**Ikzf1, IKAROS family zinc finger 1, Rattus norvegicus**

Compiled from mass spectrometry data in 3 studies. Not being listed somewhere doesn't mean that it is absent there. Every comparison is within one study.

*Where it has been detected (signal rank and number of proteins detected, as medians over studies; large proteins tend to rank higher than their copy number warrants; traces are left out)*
  thymus | #2100 of 3800 (1 study)

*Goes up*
  hippocampus of 8.5-month-old male rats | NHE6 knockout vs wild type | 2.2-fold (n=7)

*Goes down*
  rat alveolar macrophage NR8383 cells | iE-DAP with CDX vs iE-DAP alone | 1.9-fold (n=4)